# kinesin family member 1B (Cort), Rattus norvegicus

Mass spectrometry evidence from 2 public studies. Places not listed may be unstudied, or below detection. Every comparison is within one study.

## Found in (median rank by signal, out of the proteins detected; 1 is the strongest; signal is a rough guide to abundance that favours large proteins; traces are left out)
prefrontal cortex; rank 44 of 64 (1 study)
right atrium; rank 2800 of 5700 (1 study)
left atrium; rank 2800 of 5600 (1 study)
left ventricle; rank 2800 of 5400 (1 study)
right ventricle; rank 2900 of 5300 (1 study)